== Small molecules on swabbed surfaces of human living spaces ==

Surfaces in spaces people live in were swabbed, and the extracts were analysed by untargeted liquid chromatography with tandem mass spectrometry. Compounds were named by matching their fragment spectra to reference libraries. Such surfaces collect material from the building itself, from the skin of occupants, and from the products and medicines they use.

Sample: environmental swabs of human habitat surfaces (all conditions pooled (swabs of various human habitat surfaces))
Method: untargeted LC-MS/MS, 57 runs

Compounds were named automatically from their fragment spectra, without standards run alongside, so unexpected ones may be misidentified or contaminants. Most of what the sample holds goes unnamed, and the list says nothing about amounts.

{"molecule": "Syringic acid", "runs found in": "44/57"}
{"molecule": "Coniferyl aldehyde", "runs found in": "38/57"}
{"molecule": "Dexpanthenol", "runs found in": "9/57"}
{"molecule": "Azelaic acid", "runs found in": "7/57"}
{"molecule": "Threohydrobupropion", "runs found in": "5/57"}
{"molecule": "Capryloylglycine", "runs found in": "4/57"}
{"molecule": "pyroGlu-Pro", "runs found in": "4/57"}

The most widespread identifications, syringic acid and coniferyl aldehyde, are phenolic building blocks and breakdown products of lignin, which fits wooden or plant-derived materials. Dexpanthenol and capryloylglycine are common ingredients of cosmetics and skin-care products, and azelaic acid occurs on skin and in topical treatments. Threohydrobupropion is a human metabolite of the antidepressant bupropion, so it points to traces left by an occupant taking that drug.